**Arginase (car1) in Schizosaccharomyces pombe**

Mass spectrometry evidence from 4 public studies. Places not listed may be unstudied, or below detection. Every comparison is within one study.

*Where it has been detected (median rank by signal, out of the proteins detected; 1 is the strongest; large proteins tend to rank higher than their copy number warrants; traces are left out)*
cultured cells  no. 880 of 3000 (2 studies, 480 to 1300)

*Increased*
Schizosaccharomyces pombe whole-cell lysates; phosphate-free medium for 4 h vs before starvation: 3.9x
Schizosaccharomyces pombe whole-cell lysates; phosphate-free medium for 8 h vs before starvation: 1.9x
culture medium of Schizosaccharomyces pombe cells grown in defined synthetic medium for 12 h; phosphate starvation for 12 h vs phosphate-replete medium: 2.5x (n=3)

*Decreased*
Schizosaccharomyces pombe whole-cell lysates; phosphate-free medium for 12 h vs before starvation: 1.5x
Schizosaccharomyces pombe whole-cell lysates; phosphate-free medium for 24 h vs before starvation: 1.8x